Title: Polar metabolites in human K562 cells at 50 nM versus 2000 nM folic acid

K562 human leukaemia cells with erythroid features were grown for 48 hours in RPMI with 50 nM or 2000 nM folic acid, then profiled for polar metabolites. Folates carry the one-carbon units used in purine synthesis and in the interconversion of serine and glycine.

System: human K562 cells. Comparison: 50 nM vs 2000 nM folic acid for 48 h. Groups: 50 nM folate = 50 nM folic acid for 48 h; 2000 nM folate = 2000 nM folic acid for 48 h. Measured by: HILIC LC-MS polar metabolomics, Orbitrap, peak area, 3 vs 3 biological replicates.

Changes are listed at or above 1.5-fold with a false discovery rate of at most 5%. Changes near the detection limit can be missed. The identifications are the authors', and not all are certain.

Of 132 compounds tested, 7 were higher and 5 lower in “50 nM folate” than in “2000 nM folate”.

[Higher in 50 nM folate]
Metabolite,Fold,Consistent replicates
AICAR,15-fold,3/3
Glycineamide ribonucleotide,6.3-fold,3/3
Ribose 1-phosphate,3.1-fold,3/3
IMP,2.4-fold,3/3
Serine,2.2-fold,3/3
Lysine,1.6-fold,3/3
Histidine,1.6-fold,3/3

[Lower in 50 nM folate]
Metabolite,Fold,Consistent replicates
Cytidine,2.4-fold,3/3
Guanosine,2.1-fold,3/3
Glycerophosphocholine,1.9-fold,3/3
Orotic acid,1.7-fold,3/3
Glycine,1.6-fold,3/3

AICAR and glycinamide ribonucleotide, both purine synthesis intermediates upstream of folate-dependent steps, rise strongly. Serine goes up while glycine goes down, consistent with less serine-to-glycine conversion. Cytidine, guanosine and orotic acid are lower.